## Uncharacterized protein (PBLD) in Gallus gallus

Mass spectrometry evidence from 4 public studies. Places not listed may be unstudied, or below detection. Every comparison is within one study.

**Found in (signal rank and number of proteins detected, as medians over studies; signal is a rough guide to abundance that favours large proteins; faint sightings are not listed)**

- liver | #830 of 5300 (1 study)
- DT40 cells | #4000 of 6100 (1 study)

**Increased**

- day 15 vs day 1 of chondrogenic culture [chondrogenic micromass cultures from chicken embryonic limb bud chondroprogenitor cells]: 2.3-fold (n=3)
- day 6 vs day 1 of chondrogenic culture [chondrogenic micromass cultures from chicken embryonic limb bud chondroprogenitor cells]: 1.6-fold (n=3)

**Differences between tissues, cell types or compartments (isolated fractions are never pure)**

- migrasomes (collagen) vs cell body [Gallus gallus embryo cells]: 1.9-fold higher (n=3)
- migrasomes (trypsin) vs cell body [Gallus gallus embryo cells]: 1.7-fold higher (n=2)